gshA, Glutamate--cysteine ligase, Pseudomonas entomophila

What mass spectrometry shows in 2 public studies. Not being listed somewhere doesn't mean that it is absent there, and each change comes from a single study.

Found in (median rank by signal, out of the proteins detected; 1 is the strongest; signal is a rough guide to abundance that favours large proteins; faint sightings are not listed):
- cultured cells: rank 870 of 3200 (1 study)

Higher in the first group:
- P. entomophila infection (6 h) vs uninfected, in dissected guts of adult male Drosophila melanogaster: 2.3x (n=5)
- P. entomophila infection (16 h) vs uninfected, in dissected guts of adult male Drosophila melanogaster: 3x (n=5)
- P. entomophila infection (16 h) vs uninfected, in dissected guts of adult female Drosophila melanogaster: 3.5x (n=5)